MG 18:2

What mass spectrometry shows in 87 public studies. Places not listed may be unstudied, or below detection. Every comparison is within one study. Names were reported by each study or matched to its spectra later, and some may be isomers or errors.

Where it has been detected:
blood plasma (Homo sapiens) [22 studies]
liver (Mus musculus) [8 studies]
blood serum (Mus musculus) [6 studies]
blood serum (Homo sapiens) [4 studies]
blood plasma (Mus musculus) [4 studies]
feces (Homo sapiens) [3 studies]
lung (Mus musculus) [3 studies]
cecal contents (Mus musculus) [3 studies]
heart (Mus musculus) [2 studies]
kidney (Mus musculus) [2 studies]
sciatic nerve (Mus musculus) [2 studies]
cerebral cortex (Mus musculus) [2 studies]
feces (Mus musculus) [2 studies]
colon contents (Mus musculus) [2 studies]
blood plasma (Rattus norvegicus) [2 studies]
right ventricle (Rattus norvegicus) [2 studies]
feces (microbial community with Homo sapiens) [2 studies]
skeletal muscle (Bos taurus) [1 study]
MDCK cells (Canis lupus familiaris) [1 study]
mother bulb (Corydalis yanhusuo) [1 study]
son bulb (Corydalis yanhusuo) [1 study]
head (Drosophila melanogaster) [1 study]
liver (Homo sapiens) [1 study]
blood (Homo sapiens) [1 study]
fallopian tube epithelial cells (Homo sapiens) [1 study]
ovarian cancer cells (Homo sapiens) [1 study]
A375 cells (Homo sapiens) [1 study]
MIA PaCa-2 cells (Homo sapiens) [1 study]
frontal cortex (Homo sapiens) [1 study]
embryo (Hordeum vulgare) [1 study]
liver (Macaca fascicularis) [1 study]
hepatic portal vein serum (Macaca fascicularis) [1 study]
bronchoalveolar lavage fluid (Macaca mulatta) [1 study]
left lung (Macaca mulatta) [1 study]
right lung (Macaca mulatta) [1 study]
trachea (Macaca mulatta) [1 study]
blood plasma (Mirounga angustirostris) [1 study]
hindbrain (Mus musculus) [1 study]
adipose tissue (Mus musculus) [1 study]
retina (Mus musculus) [1 study]
cecal contents (Mus musculus with Clostridioides difficile) [1 study]
epididymal adipose tissue (Mus musculus) [1 study]
skeletal muscle (Mus musculus) [1 study]
soleus muscle (Mus musculus) [1 study]
liver tumor (Mus musculus) [1 study]
blood plasma (Mus musculus with Plasmodium chabaudi) [1 study]
cecum (Mus musculus with Escherichia coli) [1 study]
cecum (Mus musculus) [1 study]
cultured kidney cells (Mus musculus) [1 study]
lung (Mus musculus with Mycobacterium tuberculosis) [1 study]
colon mucosa (Mus musculus) [1 study]
stomach contents (Mus musculus) [1 study]
proximal small intestine contents (Mus musculus) [1 study]
mid small intestine contents (Mus musculus) [1 study]
distal small intestine contents (Mus musculus) [1 study]
bronchoalveolar lavage fluid (Mus musculus) [1 study]
brain (Mus musculus) [1 study]
white adipose tissue (Myotis lucifugus) [1 study]
leaf (Nicotiana tabacum with Cucumber mosaic virus) [1 study]
blood plasma (Ovis aries) [1 study]
adipose tissue (Ovis aries) [1 study]
carotid artery (Ovis aries) [1 study]
pulmonary artery (Ovis aries) [1 study]
uterine artery (Ovis aries) [1 study]
fruit (Phoenix dactylifera) [1 study]
hypothalamus (Rattus norvegicus) [1 study]
supraspinatus muscle (Rattus norvegicus) [1 study]
colon (Rattus norvegicus) [1 study]
intestinal neoplasm (Rattus norvegicus) [1 study]
seed (Vigna unguiculata) [1 study]
small intestine lumen (microbial community with Homo sapiens) [1 study]

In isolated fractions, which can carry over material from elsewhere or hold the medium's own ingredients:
frontal cortex, extracellular vesicles (Homo sapiens) [1 study]

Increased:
plasma of female NZO/HILtJ mice; Plasmodium chabaudi infection vs uninfected: 1.6-fold (n=10)
serum of adult male C57BL/6J mice; antibiotic cocktail vs normal drinking water, both exposed to air: 1.7-fold (n=7)
serum of mice; 8% hypoxia for 2 days vs normoxia: 1.8-fold (n=8)
serum of male C57BL/6 STAM-model mice at 7 weeks of age; STZ plus high-fat diet (STAM) vs control at 7 weeks of age: 2.7-fold (n=5)
bronchoalveolar lavage fluid of adult male C57BL/6 mice; bleomycin (1 week) vs saline: 3.8-fold (n=6)
bronchoalveolar lavage fluid of adult male C57BL/6 mice; bleomycin (2 weeks) vs saline: 5-fold (n=6)
bronchoalveolar lavage fluid of adult male C57BL/6 mice; bleomycin (4 weeks) vs saline: 2-fold (n=6)
lungs of 10-week-old female WT C57BL/6J mice; ozone (2 ppm, 3 h) vs room air in WT mice: 1.8-fold (n=8)
lung tissue of adult male C57BL/6J mice; ozone vs air, both on control water: 2.6-fold (n=8)
lung tissue of adult male C57BL/6J mice; ozone vs air, both on antibiotic water: 2.6-fold (n=7)
lung of adult female BALB/c mice; 4 weeks after Mycobacterium tuberculosis infection vs uninfected: 1.6-fold (n=6)
lung of adult female BALB/c mice; 12 weeks after Mycobacterium tuberculosis infection vs uninfected: 2-fold (n=5)
right ventricular free wall of adult male rats; SC144 vs vehicle, both in monocrotaline rats: 1.5-fold (n=10)
seeds of cowpea (Vigna unguiculata); soaked 5 h vs control (unsoaked) seeds: 2.1-fold (n=3)
seeds of cowpea (Vigna unguiculata); germinated 24 h (30 °C, 6 h light, 110% water) vs soaked 5 h: 2.8-fold (n=3)
seeds of cowpea (Vigna unguiculata); 35 °C vs 25 °C germination, both dark and 80% water: 3.2-fold (n=3)
urine of adult human donors; Alport syndrome vs diabetic kidney disease: 1.7-fold (n=15)
uterine artery of adult non-pregnant sheep; chronic hypoxia vs normoxia: 1.9-fold (n=5)

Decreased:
caecal contents of adult male conventional C57BL/6J mice; restraint stress (collected 45 min later) vs naive: 7.5-fold (n=7)
caecal contents of adult male colonized germ-free C57BL/6J mice; restraint stress (collected immediately) vs naive: 20-fold (n=7)
luminal contents of the cecum of C57BL/6 mice; amoxicillin vs vehicle: 3.3-fold (n=6)
liver of male C57BL/6J mice; aged (112 weeks) vs young (8 weeks): 1.5-fold (n=5)
mother bulbs of field-grown Corydalis yanhusuo; maturity period vs expansion period: 2-fold (n=3)
right ventricular free wall of adult male rats; monocrotaline with vehicle vs control: 2.2-fold (n=10)
son bulbs of field-grown Corydalis yanhusuo; maturity period vs expansion period: 3.7-fold (n=3)

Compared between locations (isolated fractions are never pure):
Corydalis yanhusuo; son bulb vs mother bulb, expansion period: 1.8-fold higher (n=3)